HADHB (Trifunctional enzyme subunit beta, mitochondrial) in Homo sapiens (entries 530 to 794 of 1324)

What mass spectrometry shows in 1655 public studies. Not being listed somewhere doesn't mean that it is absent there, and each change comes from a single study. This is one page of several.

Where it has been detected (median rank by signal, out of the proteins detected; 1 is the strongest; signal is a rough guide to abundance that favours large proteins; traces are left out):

liver sinusoidal endothelial cells — #560 of 6800 (1 study)
telencephalic organoids — #520 of 5900 (1 study)
high-grade glioma — #400 of 3500 (2 studies, 310 to 490)
bronchial epithelial cells (Homo sapiens with Severe acute respiratory syndrome-related coronavirus) — #500 of 5400 (1 study)
prostate cancer organoids — #570 of 7100 (1 study)
MM.1S cells — #510 of 5600 (8 studies, middle half 410 to 600)
JeKo-1 cells — #510 of 5500 (1 study)
Merkel cell carcinoma xenograft tumor (Homo sapiens with Mus musculus) — #710 of 11000 (1 study)
bronchial epithelial cells — #420 of 3700 (3 studies, 180 to 420)
CD3+ T cells — #380 of 3100 (1 study)
A431/CCKBR cells — #410 of 3500 (1 study)
mitral valve — #300 of 1900 (2 studies, 180 to 420)
blood neutrophils — #410 of 3500 (10 studies, middle half 370 to 610)
SW1990 cells — #580 of 7000 (1 study)
urinary bladder — #380 of 3100 (2 studies, 360 to 410)
T24 cells — #460 of 4400 (4 studies, 320 to 980)
bronchial epithelial cells (Homo sapiens with Severe acute respiratory syndrome coronavirus 2) — #510 of 5400 (1 study)
skull — #450 of 4200 (2 studies, 270 to 630)
CuFi-5 cells — #420 of 3700 (1 study)
A-498 cells — #510 of 5300 (2 studies, 440 to 580)
conventional CD4+ T cells — #380 of 3000 (1 study)
intervertebral disc — #260 of 1400 (1 study)
HGEK-16 gingival keratinocytes (Homo sapiens with Aggregatibacter aphrophilus with Aggregatibacter actinomycetemcomitans) — #410 of 3300 (1 study)
HEK293T cells — #510 of 5200 (47 studies, middle half 400 to 760)
middle temporal gyrus — #400 of 3200 (1 study)
olfactory neuroepithelial cells — #380 of 2900 (1 study)
fibroblasts (Homo sapiens with Murine respirovirus) — #610 of 7300 (1 study)
Ewing sarcoma cells — #610 of 7300 (1 study)
vestibular schwannoma — #160 of 530 (1 study)
ECRF24 cells — #410 of 3300 (1 study)
Capan-2 cells — #350 of 2400 (3 studies, 160 to 370)
hippocampal graft (Homo sapiens with Mus musculus) — #620 of 7600 (1 study)
induced neurons — #550 of 5900 (5 studies, 280 to 770)
A549-ACE2 cells — #540 of 5700 (3 studies, 350 to 580)
GP2d cells — #560 of 6200 (1 study)
head and neck squamous cell carcinoma tumor — #690 of 9200 (1 study)
frontal cortex — #430 of 3500 (6 studies, 220 to 720)
SKM-1 cells — #560 of 6000 (1 study)
low-density neutrophils — #410 of 3200 (1 study)
HPNE cells — #510 of 4900 (1 study)
HPDE cells — #370 of 2500 (1 study)
ACHN cells — #430 of 3400 (1 study)
KG-1a cells — #560 of 6000 (1 study)
sural nerve — #220 of 920 (1 study)
amniotic fluid cells — #380 of 2700 (1 study)
platelets — #410 of 3100 (7 studies, 280 to 690)
UMRC-2 cells — #360 of 2400 (1 study)
dentate gyrus — #510 of 4900 (1 study)
MFM223 and MDA-MB-231 cells — #610 of 6900 (1 study)
lymphoblastoid cells — #440 of 3600 (2 studies, 370 to 520)
SD-1 cells — #560 of 5700 (1 study)
medulla oblongata — #400 of 2900 (1 study)
proximal colon — #290 of 1600 (1 study)
HaCaT cells (Homo sapiens with Human alphaherpesvirus 1) — #560 of 5800 (1 study)
iPSC-derived neurons — #610 of 6800 (6 studies, 240 to 950)
trophectoderm stem cells — #410 of 3000 (1 study)
H4 cells — #530 of 5100 (1 study)
GAMG cells — #620 of 7000 (2 studies, 530 to 710)
CD8+ T cells — #360 of 2400 (4 studies, 320 to 740)
articular chondrocytes — #640 of 7200 (1 study)
A375 cells — #560 of 5600 (16 studies, middle half 380 to 680)
BJ-5ta cells — #600 of 6400 (1 study)
COR-L24 cells — #690 of 8500 (1 study)
OCI-Ly1 cells — #670 of 7900 (1 study)
imBMEP-A cells — #450 of 3500 (1 study)
GSC456 glioblastoma stem cells — #630 of 7000 (1 study)
trophectoderm-like cells — #700 of 8600 (1 study)
meninges — #400 of 2800 (2 studies, 310 to 490)
bone marrow-derived mesenchymal stromal cells — #190 of 650 (1 study)
DU145 cells — #600 of 6200 (2 studies, 580 to 620)
cytotrophoblast progenitor cells — #410 of 2900 (1 study)
OKF6/TERT1 cells — #500 of 4100 (1 study)
B cells — #410 of 2900 (3 studies, 310 to 690)
SK-OV-3 cells — #450 of 3400 (6 studies, 120 to 850)
trophoblast stem cells — #560 of 5200 (2 studies)
PEER cells — #450 of 3400 (1 study)
glomerulus — #330 of 1800 (5 studies, 250 to 560)
A549-ACE2 cells (Homo sapiens with Severe acute respiratory syndrome-related coronavirus) — #580 of 5700 (1 study)
oral squamous cell carcinoma tissue — #320 of 1700 (1 study)
luminal progenitor cells — #590 of 5800 (1 study)
BLM cells — #680 of 7700 (1 study)
AC16 cells (Homo sapiens with Severe acute respiratory syndrome coronavirus 2) — #520 of 4400 (1 study)
distal colon — #310 of 1600 (1 study)
N/TERT keratinocytes — #540 of 4700 (1 study)
testicular peritubular cells — #400 of 2600 (2 studies, 380 to 410)
SW620 cells — #560 of 5000 (6 studies, 440 to 770)
carotid artery — #370 of 2200 (1 study)
dental pulp stem cells — #520 of 4400 (1 study)
iPSC-derived myoblasts — #600 of 5700 (1 study)
Tig120 fibroblasts — #470 of 3500 (1 study)
myoblasts (Homo sapiens with Zika virus) — #460 of 3300 (1 study)
HPAC cells — #390 of 2400 (3 studies, 350 to 720)
infrarenal aorta — #380 of 2300 (1 study)
H460 cells — #550 of 4800 (2 studies, 320 to 790)
pluripotent stem cells — #600 of 5600 (1 study)
LPS141 cells — #650 of 6600 (1 study)
white matter — #360 of 2000 (6 studies, 160 to 540)
OE33 cells — #540 of 4600 (2 studies, 470 to 610)
Burkitt lymphoma tumor — #560 of 4900 (1 study)
HFFF-TERT fibroblasts (Homo sapiens with human cytomegalovirus) — #610 of 5800 (1 study)
NCI-H1975 cells — #600 of 5500 (2 studies, 270 to 920)
olfactory mucosa — #470 of 3300 (1 study)
RCC4 cells — #650 of 6300 (1 study)
HEK293A cells — #540 of 4400 (1 study)
iPSC-derived neural cells — #740 of 8300 (1 study)
HK-2 cells — #550 of 4600 (2 studies, 530 to 580)
Flp-In T-REx 293 cells — #740 of 8300 (1 study)
OVCAR-8 cells — #630 of 6000 (3 studies, 440 to 660)
meningioma — #270 of 1100 (3 studies, 240 to 280)
AC16 cells — #660 of 6500 (2 studies, 500 to 830)
blood platelets — #360 of 1900 (3 studies, 350 to 380)
glomeruli — #330 of 1600 (3 studies, 190 to 540)
Panc 10.05 cells — #610 of 5500 (1 study)
KM12L4a cells — #620 of 5600 (1 study)
PC-3 and PC-3M cells — #420 of 2600 (1 study)
SW48 cells — #480 of 3400 (1 study)
RD cells (Homo sapiens with Enterovirus A71) — #420 of 2600 (1 study)
HT-1080 cells — #590 of 5000 (5 studies, 490 to 960)
endometrial stromal cells — #300 of 1300 (1 study)
HAP1 cells — #700 of 7000 (12 studies, middle half 510 to 880)
1BR3-hTERT cells — #720 of 7400 (1 study)
SK-BR-3 cells — #630 of 5600 (3 studies, 310 to 1100)
AsPC-1 cells — #540 of 4000 (3 studies, 230 to 930)
cerebral organoids — #620 of 5400 (9 studies, middle half 440 to 800)
HEK293 cells — #640 of 5500 (51 studies, middle half 490 to 810)
HT-29 cells — #720 of 7100 (6 studies, 200 to 1100)
Ramos cells — #570 of 4500 (5 studies, 330 to 930)
SW480 and SW620 cells — #520 of 3700 (1 study)
induced pluripotent stem cells — #720 of 7000 (20 studies, middle half 600 to 960)
skin — #390 of 2000 (15 studies, middle half 300 to 470)
HMy2.C1R cells — #760 of 7700 (1 study)
neural progenitor cells — #660 of 5700 (5 studies, 500 to 850)
hTERT-BJ-5ta fibroblasts — #420 of 2300 (1 study)
oocytes — #380 of 1900 (1 study)
Hs 766T cells — #430 of 2400 (2 studies, 280 to 580)
RPTEC/TERT1 cells — #510 of 3300 (2 studies, 470 to 540)
esophagus — #460 of 2800 (6 studies, 180 to 800)
HCT116 cells — #630 of 5100 (34 studies, middle half 480 to 800)
tonsil — #530 of 3600 (2 studies, 440 to 610)
ovary — #530 of 3600 (2 studies, 500 to 570)
MUTZ-3 cells — #570 of 4200 (1 study)
KARPAS-45 cells — #510 of 3400 (1 study)
T cells — #540 of 3700 (7 studies, 320 to 820)
HFF-1 cells (Homo sapiens with Monkeypox virus) — #490 of 3000 (1 study)
UM-UC-3 cells — #570 of 4100 (2 studies, 520 to 620)
intestine — #430 of 2400 (2 studies, 120 to 750)
iPSC-derived cortical neurons — #660 of 5500 (2 studies, 570 to 760)
TIG-3 cells — #740 of 6700 (1 study)
bone marrow stromal stem cells — #550 of 3700 (1 study)
prostate tumor xenograft — #350 of 1500 (1 study)
BT-549 cells — #700 of 5900 (4 studies, 290 to 1100)
A549 cells (Homo sapiens with Severe acute respiratory syndrome coronavirus 2) — #580 of 4100 (4 studies, 440 to 650)
pancreatic cancer cell lines — #540 of 3500 (1 study)
OECM-1 cells — #740 of 6700 (1 study)
gingival crevicular fluid (Homo sapiens with microbial community) — #450 of 2500 (1 study)
esophageal epithelium — #460 of 2500 (1 study)
appendix — #410 of 2000 (1 study)
HSB-2 cells — #530 of 3300 (1 study)
U251 cells — #680 of 5400 (3 studies, 370 to 760)
Mast97 cells — #860 of 8700 (1 study)
OCI-AML5 cells — #710 of 5900 (1 study)
SK-MEL-147 cells — #820 of 8000 (1 study)
pancreatic tumor stroma — #400 of 1900 (1 study)
stem cell-derived cerebral organoids — #690 of 5600 (1 study)
air-liquid interface bronchial epithelial cultures (Homo sapiens with Rhinovirus C) — #410 of 1900 (1 study)
brainstem organoids — #510 of 3000 (1 study)
RS4;11 cells — #710 of 5800 (1 study)
myoblasts — #480 of 2700 (2 studies, 460 to 510)
B-ALL cells — #400 of 1800 (1 study)
IMR-90 cells — #810 of 7500 (1 study)
aortic valve — #580 of 3800 (1 study)
HK-2 cells (Homo sapiens with Severe acute respiratory syndrome coronavirus 2) — #620 of 4300 (1 study)
hematopoietic stem cells — #560 of 3500 (1 study)
LS174T cells — #650 of 4700 (2 studies, 620 to 690)
RPE1 cells — #520 of 3000 (6 studies, 240 to 1200)
EGI-1 cells — #720 of 5800 (1 study)
SUIT-2 cells — #460 of 2300 (2 studies, 390 to 520)
Jurkat cells — #740 of 5900 (18 studies, middle half 600 to 1100)
iPSC-derived neural stem cells — #370 of 1500 (1 study)
foreskin fibroblasts — #530 of 3000 (3 studies, 160 to 760)
T-REx-293 cells — #810 of 7100 (2 studies, 700 to 920)
C1R cells — #460 of 2200 (1 study)
PANC-1 and stellate cell co-culture — #450 of 2200 (1 study)
HEK293 Flp-In cells — #890 of 8400 (1 study)
NCM460 cells — #360 of 1300 (1 study)
KGN cells — #620 of 4100 (3 studies, 560 to 630)
iPSC-derived neural stem cells (Homo sapiens with Dengue virus) — #380 of 1500 (1 study)
stem cell-derived islets — #670 of 4700 (1 study)
LNCaP-abl cells — #420 of 1900 (1 study)
placenta — #390 of 1600 (3 studies, 320 to 530)
embryonic stem cells — #820 of 7100 (6 studies, 400 to 1700)
ABC-1 cells — #570 of 3300 (1 study)
thyroid — #430 of 1900 (3 studies, 190 to 450)
meibomian gland carcinoma cells — #600 of 3800 (1 study)
HCA2 fibroblasts — #440 of 2000 (1 study)
MRC-5 cells — #590 of 3500 (3 studies, 230 to 1400)
trigeminal ganglion — #480 of 2300 (1 study)
alveolar type 2 epithelial cells — #510 of 2600 (1 study)
CFPAC-1 cells — #460 of 2200 (2 studies, 390 to 540)
SEM cells — #900 of 8100 (1 study)
endometrial organoids — #320 of 1100 (1 study)
ventricular zone — #510 of 2600 (1 study)
MDA-MB-231 cells — #660 of 4300 (38 studies, middle half 510 to 880)
neutrophils — #540 of 2900 (5 studies, 380 to 740)
HMEC-1 cells — #580 of 3300 (1 study)
breast lobules — #300 of 900 (1 study)
VM-Cub-1 cells — #500 of 2400 (1 study)
MKN45 cells — #500 of 2400 (1 study)
NCI-H1568 cells — #870 of 7200 (1 study)
bronchoalveolar lavage fluid — #590 of 3200 (2 studies, 110 to 1100)
podocytes — #540 of 2700 (2 studies, 310 to 760)
A375R cells — #780 of 5600 (1 study)
dental pulp — #310 of 870 (1 study)
activated CD4+ T cells — #620 of 3400 (1 study)
C-28/I2 cells — #650 of 3800 (1 study)
iPSC-derived skeletal muscle cells — #360 of 1200 (1 study)
myotubes — #530 of 2500 (3 studies, 340 to 740)
peripheral nerve — #230 of 450 (1 study)
triple-negative breast cancer cells — #510 of 2300 (1 study)
LUHMES cells — #740 of 4700 (2 studies, 500 to 980)
epithelial cells — #580 of 2900 (1 study)
WPMY-1 cells — #600 of 3100 (1 study)
femoral artery — #650 of 3600 (1 study)
HFE145 cells — #530 of 2400 (1 study)
intracranial artery — #220 of 420 (1 study)
double-positive cells — #830 of 5800 (1 study)
CHP-212 cells — #480 of 1900 (1 study)
Caki-1 cells — #520 of 2200 (3 studies, 500 to 830)
2-cell embryo — #860 of 6100 (1 study)
MOLT-16 cells — #640 of 3400 (1 study)
DLD-1 cells — #690 of 3800 (9 studies, middle half 530 to 800)
SW1710 cells — #560 of 2500 (1 study)
QBI-293 cells — #940 of 7000 (1 study)
LN-229 cells — #500 of 2000 (2 studies, 360 to 630)
NT2 cells — #880 of 6100 (2 studies, 360 to 1400)
NCH82 cells — #570 of 2600 (1 study)
T-ALL cells — #780 of 4800 (2 studies, 580 to 990)
P12-ICHIKAWA cells — #660 of 3300 (1 study)
HFE cells — #460 of 1700 (1 study)
Patu-T cells — #600 of 2800 (1 study)
lymph node — #510 of 2000 (1 study)
BxPC-3 cells — #660 of 3300 (3 studies, 510 to 670)
MCF7-TR cells — #410 of 1300 (1 study)
germinal vesicle oocytes — #900 of 6000 (1 study)
sputum — #550 of 2200 (2 studies, 360 to 730)
CCRF-CEM cells — #700 of 3600 (1 study)
H226 cells — #650 of 3100 (1 study)
SK-HEP-1 cells — #700 of 3600 (1 study)
colon cancer cells — #910 of 6100 (1 study)
synovial fibroblasts — #750 of 4100 (2 studies, 130 to 1400)
parietal cortex — #720 of 3700 (1 study)
brain organoids (Homo sapiens with Oropouche virus) — #860 of 5200 (1 study)
umbilical cord blood — #560 of 2200 (1 study)
HCC38 cells — #370 of 960 (1 study)
amnion — #550 of 2100 (1 study)
HUVEC-CS cells — #920 of 5900 (1 study)
teratoma — #700 of 3400 (1 study)
neurons — #910 of 5800 (1 study)
LOUCY cells — #730 of 3600 (1 study)
SCC61 cells — #700 of 3300 (1 study)
semen — #520 of 1800 (1 study)
intracellular in epithelial cells (Pseudomonas aeruginosa with Homo sapiens) — #790 of 4200 (1 study)
thymus — #680 of 3100 (1 study)
UT-7 cells — #940 of 5900 (1 study)
hepatocyte-like cells — #710 of 3300 (1 study)